== milt, Trafficking kinesin-binding protein milt in Drosophila melanogaster ==

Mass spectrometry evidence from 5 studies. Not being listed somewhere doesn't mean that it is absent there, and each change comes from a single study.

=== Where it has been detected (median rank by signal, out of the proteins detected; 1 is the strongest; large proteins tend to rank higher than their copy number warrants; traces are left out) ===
larva [no. 2700 of 5000 (1 study)]
S2R+ cells [no. 2700 of 4300 (1 study)]
prepupa [no. 3400 of 6900 (1 study)]
head [no. 3500 of 5800 (2 studies, 3300 to 3600)]

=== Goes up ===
Fl(2)d knockdown vs lacZ control knockdown — Drosophila S2R+ cells — 1.8-fold (n=4)

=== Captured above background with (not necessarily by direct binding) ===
MIM-Emerald pull-down vs yw control pull-down — anti-GFP pull-downs from salivary glands of third instar Drosophila melanogaster larvae — 4.6-fold (n=4)